# Metabolites detected in serum of 4-week-old vehicle-treated control mice (Mus musculus) (1 to 316 of 633)

Serum was taken at ZT8 by terminal cardiac puncture from male mice that received a vehicle injection at 15 days of age. They served as controls for the STAM model, in which streptozotocin damages pancreatic beta cells and a high-fat diet then drives fatty liver, steatohepatitis, fibrosis and liver cancer. Four weeks of age is the point at which all mice in the study were switched to the high-fat diet. Metabolites were profiled by untargeted HILIC LC-MS in positive ion mode.

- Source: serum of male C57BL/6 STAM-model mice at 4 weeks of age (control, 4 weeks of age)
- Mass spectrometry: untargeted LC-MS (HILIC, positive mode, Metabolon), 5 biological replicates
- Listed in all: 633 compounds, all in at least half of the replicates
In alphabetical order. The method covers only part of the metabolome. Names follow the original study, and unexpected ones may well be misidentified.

1,5-Anhydroglucitol; 1-Methyl-4-imidazoleacetic acid; 1-Methyl-5-imidazoleacetic acid; 1-Methyladenosine; 1-Methylhistamine; 1-Methylhistidine; 1-Methylinosine; 1-Methylnicotinamide.
1-Pyrroline-5-carboxylic acid; 1-Ribosylimidazoleacetic acid (tentative); 12,13-DiHOME; 12-HEPE; 12-HETE; 13-HODE or 9-HODE; 14-HDoHE or 17-HDoHE; 16-Hydroxypalmitic acid.
2'-Deoxyuridine; 2'-O-Methylcytidine; 2,3-Dihydroxybutyric acid; 2,3-Dihydroxyisovaleric acid; 2,6-Dihydroxybenzoic acid; 2-Amino-p-cresol sulfate; 2-Aminoadipic acid; 2-Aminobutyric acid.
2-Aminoheptanoic acid; 2-Aminooctanoic acid; 2-Hydroxy-3-methylvaleric acid; 2-Hydroxy-4-(methylthio)butanoic acid; 2-Hydroxyadipic acid; 2-Hydroxyarachidic acid (tentative); 2-Hydroxybutyric acid or 2-Hydroxyisobutyric acid; 2-Hydroxydecanoic acid.
2-Hydroxyisocaproic acid; 2-Hydroxyisovaleric acid; 2-Hydroxylauric acid; 2-Hydroxyoleic acid; 2-Hydroxypalmitic acid; 2-Hydroxystearic acid; 2-Ketogulonic acid; 2-Methylbutyrylglycine.
2-Methylcitric acid or Homocitric acid; 2-O-Methylascorbic acid; 2-Oxoadipic acid; 2-Oxoarginine (tentative); 2-Oxoglutaric acid; 3,4-Dihydroxybutyric acid; 3-(4-Hydroxyphenyl)lactic acid; 3-Amino-2-piperidone.
3-Aminoisobutyric acid; 3-Hydroxy-3-methylglutaric acid; 3-Hydroxyadipic acid; 3-Hydroxybutyric acid; 3-Hydroxydecanoic acid; 3-Hydroxydodecanoic acid; 3-Hydroxyhexadecanoic acid; 3-Hydroxyisovaleric acid.
3-Hydroxyisovalerylcarnitine; 3-Hydroxyoctanoic acid; 3-Hydroxyoctanoylglycine; 3-Hydroxyoleic acid (tentative); 3-Hydroxypropylmercapturic acid; 3-Hydroxypyridine sulfate; 3-Hydroxystearic acid; 3-Hydroxysuberic acid.
3-Hydroxytetradecanoic acid; 3-Indoleglyoxylic acid; 3-Methoxytyrosine; 3-Methyl-2-oxobutanoic acid; 3-Methylcrotonylglycine; 3-Methylcytidine; 3-Methylglutaconic acid; 3-Methylhistidine.
3-Phosphoglyceric acid; 3-Ureidoisobutyric acid; 3-Ureidopropionic acid; 4-Acetamidobutanoic acid; 4-Guanidinobutanoic acid; 4-Hydroxyhippuric acid; 4-Hydroxyphenylacetic acid sulfate; 4-Hydroxyphenylpyruvic acid.
4-Methylcatechol sulfate; 4-Methylhexanoylglycine; 4-Pyridoxic acid; 4-Vinylguaiacol sulfate; 4-Vinylphenol sulfate; 5'-Methylthioadenosine; 5,6-Dihydrouridine; 5-(Galactosylhydroxy)lysine.
5-Aminovaleric acid betaine; 5-Hydroxyindoleacetic acid; 5-Hydroxylysine; 5-Methylcytidine; 5-Methylthioribose (tentative); 7-Ketodeoxycholic acid; 7-Methylguanine; 7alpha-Hydroxy-3-oxo-4-cholestenoic acid.
9,10-DiHOME; Aconitic acid; Adenine; Adenosine; Adipic acid; ADMA or SDMA; Alanine; Allantoic acid.
Allantoin; alpha-Ketoglutaramate (tentative); alpha-Tocopherol; AMP; Anserine; Anthranilic acid; Arabitol or Xylitol; Arabonic acid or Xylonic acid.
Arachidonic acid; Arginine; Argininic acid (tentative); Argininosuccinic acid; Ascorbic acid 3-sulfate (tentative); Asparagine; Aspartic acid; beta-Alanine.
Betaine; Biliverdin; Biopterin; Butyric acid or Isobutyric acid; Butyrylglycine; C-Glycosyltryptophan; Campesterol; CAR 10:0.
CAR 10:0;OH; CAR 10:1; CAR 12:0; CAR 12:1; CAR 14:0; CAR 14:1 (tentative); CAR 15:0 (tentative); CAR 16:0.
CAR 16:0;OH; CAR 16:1 (tentative); CAR 17:0 (tentative); CAR 18:0; CAR 18:1; CAR 18:1;DC (tentative); CAR 18:1;OH; CAR 18:2 (tentative).
CAR 18:3 (tentative); CAR 20:0 (tentative); CAR 20:1 (tentative); CAR 20:2 (tentative); CAR 20:3 (tentative); CAR 20:4; CAR 22:0 (tentative); CAR 24:0 (tentative).
CAR 24:1 (tentative); CAR 2:0; CAR 3:0; CAR 3:0;DC; CAR 4:0; CAR 4:0;OH; CAR 5:0; CAR 6:0.
CAR 6:0;DC; CAR 8:0; CAR 8:0;OH; Carboxyethyl-GABA; Carnitine; Carnosine; Cer 18:0;O2/16:0; Cer 18:0;O3/16:0.
Cer 18:1;O2/16:0; Cer 18:1;O2/18:0 (tentative); Cer 18:2;O2/16:0 (tentative); Cer 18:2;O2/22:0 (tentative); Cer 38:1;O2 (tentative); Cer 42:3;O2 (tentative); Cholesterol; Cholesterol sulfate.
Cholic acid; Choline; Cinnamoylglycine; cis-3,4-Methyleneheptanoylcarnitine; Citric acid; Citronellic acid; Citrulline; CMP.
Corticosterone; Creatine; Creatinine; Cystathionine; Cysteine; Cysteine-glutathione disulfide; Cysteinylglycine disulfide (tentative); Cystine.
Cytidine; Cytosine; Decadienedioic acid (tentative); Deoxycarnitine; Deoxycytidine; DG 16:0_18:1 (tentative); DG 16:0_18:2 (tentative); DG 16:0_20:4 (tentative).
DG 16:0_22:6 (tentative); DG 16:1_20:4 (tentative); DG 18:0/20:4 (tentative); DG 18:0_18:2 (tentative); DG 18:1_18:1 (tentative); DG 18:1_18:2; DG 18:1_20:4 (tentative); DG 18:2_18:2 (tentative).
DG 18:2_18:3 (tentative); DG 18:2_20:4 (tentative); DG 18:2_22:6 (tentative); DG 34:3 (tentative); DHA; Dihydrobiopterin; Dihydroorotic acid; Dihydroxyacetone phosphate.
Dimethylglycine; Dodecanedioic acid; Eicosanedioic acid; EPA; Ergothioneine; Ethylmalonic acid; FA 10:0; FA 10:1.
FA 10:1 (tentative); FA 11:1; FA 12:0; FA 12:1; FA 12:2 (tentative); FA 14:1; FA 15:0; FA 16:1;DC (tentative).
FA 16:2; FA 16:3; FA 17:0; FA 17:1; FA 18:3; FA 19:0; FA 19:1; FA 20:0.
FA 20:1; FA 20:2; FA 20:3; FA 22:1; FA 22:2; FA 22:3; FA 22:3 (tentative); FA 22:4.
FA 22:5; FA 24:6; FA 6:0; FA 7:0; FA 8:0; FMN; Formiminoglutamic acid; Fructose.
Fructosyllysine; gamma-Glutamyl-epsilon-lysine; gamma-Glutamylalanine; gamma-Glutamylcitrulline (tentative); gamma-Glutamylglutamic acid; gamma-Glutamylglutamine; gamma-Glutamylglycine; gamma-Glutamylhistidine.
gamma-Glutamylisoleucine (tentative); gamma-Glutamylleucine; gamma-Glutamyllysine; gamma-Glutamylmethionine; gamma-Glutamylphenylalanine; gamma-Glutamylserine; gamma-Glutamylthreonine; gamma-Glutamyltryptophan.
gamma-Glutamyltyrosine; gamma-Glutamylvaline; gamma-Tocopherol or beta-Tocopherol; Gluconic acid; Glucose; Glucuronic acid; Glutamic acid; Glutamine.
Glutaric acid; Glutathione disulfide; Glyceric acid; Glycerol; Glycerol 3-phosphate; Glycerophosphocholine; Glycerophosphoethanolamine; Glycerophosphoglycerol.
Glycerophosphoinositol (tentative); Glycerophosphoserine (tentative); Glycine; Glycolic acid; Glycylvaline; Guanidoacetic acid; Guanosine; Gulonic acid (tentative).
Heme; Heptadecanedioic acid; Hexadecanedioic acid; Hexanoylglycine; HexCer 16:1;O2/24:1 or HexCer 18:1;O2/22:1 (tentative); HexCer 18:1;O2/16:0; HexCer 18:1;O2/18:0; HexCer 18:1;O2/23:1 or HexCer 17:1;O2/24:1 (tentative).
HexCer 18:1;O2/24:1 (tentative); HexCer 18:2;O2/22:0 (tentative); Hippuric acid; Histamine; Histidine; Homoarginine; Homocitrulline; Hydantoin-5-propionic acid.
Hydroxyasparagine (tentative); Hydroxytrimethyllysine (tentative); Hypotaurine; Imidazoleacetic acid.

The list is alphabetical, not ranked by amount. It covers amino acids, acylcarnitines, phospholipids, sphingolipids, bile acids and diet- or microbe-derived compounds such as hippuric acid and trigonelline.